**Rattus norvegicus Apobr Apolipoprotein B receptor [A0A0G2K7M4]**

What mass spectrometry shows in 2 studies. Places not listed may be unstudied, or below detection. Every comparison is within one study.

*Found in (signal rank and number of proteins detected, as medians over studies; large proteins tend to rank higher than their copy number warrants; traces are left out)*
• NR8383 cells: #950 of 6000 (1 study)

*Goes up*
• 3 h after oleic acid vs before treatment, in lung tissue of rats: 1.6× (n=3)
• 6 h after oleic acid vs before treatment, in lung tissue of rats: 1.6× (n=3)